== Equus caballus STIM1 Stromal interaction molecule 1 ==

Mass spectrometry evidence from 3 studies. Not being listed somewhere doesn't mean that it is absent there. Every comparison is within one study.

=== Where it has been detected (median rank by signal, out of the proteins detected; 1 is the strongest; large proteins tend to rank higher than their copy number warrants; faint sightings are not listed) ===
* myofibroblasts; #1200 of 3200 (1 study)
* common digital extensor tendon; #2000 of 3800 (1 study)
* superficial digital flexor tendon; #2300 of 4600 (1 study)
* deep digital flexor tendon; #2200 of 3900 (1 study)
* left atrium; #3200 of 4500 (1 study)
* right atrium; #3300 of 4800 (1 study)